Proximity labeling of PARP-7 neighbours in human HEK293T cells

PARP-7 is a mono-ADP-ribosyltransferase that transfers single ADP-ribose units onto proteins and acts as a brake on the type I interferon antiviral response. To find proteins near it in cells, HEK293T cells were made to overexpress PARP-7 fused at its N-terminus to a Myc-tagged promiscuous biotin ligase (BirA*), given biotin overnight, and biotinylated proteins were captured on NeutrAvidin beads. The comparison is with cells expressing GFP-tagged PARP-7, which lacks the ligase, so proteins enriched with the BirA* fusion are candidate neighbours rather than background binders of the beads.

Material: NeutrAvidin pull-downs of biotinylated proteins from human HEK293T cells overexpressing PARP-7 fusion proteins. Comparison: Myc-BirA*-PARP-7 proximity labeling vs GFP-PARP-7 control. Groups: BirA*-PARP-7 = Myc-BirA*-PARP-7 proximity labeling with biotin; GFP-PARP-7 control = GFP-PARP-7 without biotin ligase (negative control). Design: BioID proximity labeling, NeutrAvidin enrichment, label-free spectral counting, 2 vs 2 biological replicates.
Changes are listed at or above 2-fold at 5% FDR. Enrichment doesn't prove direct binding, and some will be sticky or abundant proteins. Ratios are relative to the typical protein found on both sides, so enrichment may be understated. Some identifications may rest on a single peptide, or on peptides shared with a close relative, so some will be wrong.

Of 819 proteins compared, 43 were enriched.

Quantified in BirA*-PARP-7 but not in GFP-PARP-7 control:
TPR (Nucleoprotein TPR): 2/2 replicates; CKAP5 (Cytoskeleton-associated protein 5): 2/2 replicates; RANBP2 (E3 SUMO-protein ligase RanBP2): 2/2 replicates; HUWE1 (E3 ubiquitin-protein ligase HUWE1): 2/2 replicates; YEATS2 (YEATS domain-containing protein 2): 2/2 replicates; MRE11 (Double-strand break repair protein MRE11): 2/2 replicates; HCFC1 (Host cell factor 1): 2/2 replicates; GIGYF2 (GRB10-interacting GYF protein 2): 2/2 replicates; ZBTB33 (Transcriptional regulator Kaiso): 2/2 replicates; IMPDH1 (Inosine-5'-monophosphate dehydrogenase 1): 2/2 replicates; CHD8 (Chromodomain-helicase-DNA-binding protein 8): 2/2 replicates; ZNF318 (Zinc finger protein 318): 2/2 replicates; WRNIP1 (ATPase WRNIP1): 2/2 replicates; CREBBP (CREB-binding protein): 2/2 replicates.
CTTN (Src substrate cortactin): 2/2 replicates; BRD4 (Bromodomain-containing protein 4): 2/2 replicates; CRK (Adapter molecule crk): 2/2 replicates; TLN1 (Talin-1): 2/2 replicates; TOX4 (TOX high mobility group box family member 4): 2/2 replicates; EP300 (Histone acetyltransferase p300): 2/2 replicates; CORO1B (Coronin-1B): 2/2 replicates; AMOT (Angiomotin): 2/2 replicates; ZZZ3 (ZZ-type zinc finger-containing protein 3): 2/2 replicates; CRKL (Crk-like protein): 2/2 replicates; PSMD2 (26S proteasome non-ATPase regulatory subunit 2): 2/2 replicates; EIF4G2 (Eukaryotic translation initiation factor 4 gamma 2): 2/2 replicates; PPP1R10 (Serine/threonine-protein phosphatase 1 regulatory subunit 10): 2/2 replicates; MRTFB (Myocardin-related transcription factor B): 2/2 replicates.
CD2AP (CD2-associated protein): 2/2 replicates; SIN3B (Paired amphipathic helix protein Sin3b): 2/2 replicates; SQSTM1 (Sequestosome-1): 2/2 replicates; SUGP2 (SURP and G-patch domain-containing protein 2): 2/2 replicates; SMC4 (Structural maintenance of chromosomes protein 4): 2/2 replicates; HDLBP (Isoform of Q00341, High density lipoprotein binding protein (Vigilin), isoform CRA_a): 2/2 replicates; GTF3C3 (General transcription factor 3C polypeptide 3): 2/2 replicates; RNF114 (E3 ubiquitin-protein ligase RNF114): 2/2 replicates; NUP214 (Nuclear pore complex protein Nup214): 2/2 replicates; CLINT1 (Clathrin interactor 1): 2/2 replicates; EIF5 (Eukaryotic translation initiation factor 5): 2/2 replicates; TXNL1 (Thioredoxin-like protein 1): 2/2 replicates; PSMC5 (26S proteasome regulatory subunit 8): 2/2 replicates; USP7 (Ubiquitin carboxyl-terminal hydrolase 7): 2/2 replicates.
USP28 (Ubiquitin carboxyl-terminal hydrolase 28): 2/2 replicates.

The proteins found only with the ligase fusion include nuclear pore components (TPR, RANBP2), chromatin and transcription regulators (CHD8, YEATS2, HCFC1, ZBTB33, GTF3C3) and the large E3 ubiquitin ligase HUWE1, consistent with PARP-7 spending time in the nucleus. Proximity labeling marks proteins within a few nanometres of an overexpressed bait, so these are neighbours and not necessarily direct binders or substrates. Counts are spectral counts from a small pull-down, and proteins seen only with the bait may rest on few spectra.